# G3NGI8 – Protein S100, Gasterosteus aculeatus

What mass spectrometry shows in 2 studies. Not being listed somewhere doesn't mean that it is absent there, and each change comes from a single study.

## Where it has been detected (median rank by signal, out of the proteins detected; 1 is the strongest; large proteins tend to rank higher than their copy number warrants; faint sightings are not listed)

- body cavity fluid [no. 38 of 150 (1 study)]
- body cavity fluid (Gasterosteus aculeatus with Schistocephalus solidus) [no. 46 of 180 (1 study)]
- gill [no. 430 of 1200 (1 study)]